PF3D7_1209300 Telomere repeat-binding zinc finger protein in Plasmodium falciparum

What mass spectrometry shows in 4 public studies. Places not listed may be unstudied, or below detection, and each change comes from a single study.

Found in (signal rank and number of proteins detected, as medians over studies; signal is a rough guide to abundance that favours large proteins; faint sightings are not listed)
- asexual blood stage (Plasmodium falciparum with Homo sapiens): #2900 of 5900 (1 study)
- cultured cells: #2400 of 3500 (1 study)
- gametocytes: #2900 of 4300 (1 study)

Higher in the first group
- DPL deletion vs wild type, day 9 [Plasmodium falciparum IGP2 gametocytes in cultured human red blood cells]: 1.6-fold (n=4)

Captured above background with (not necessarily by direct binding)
- rapalog-induced miniTurbo recruitment to PfVAP vs no rapalog [streptavidin pull-downs from Plasmodium falciparum 3D7 blood-stage parasites expressing 2xFKBP-PfVAP and FRB-miniTurbo]: 7.1-fold (n=3)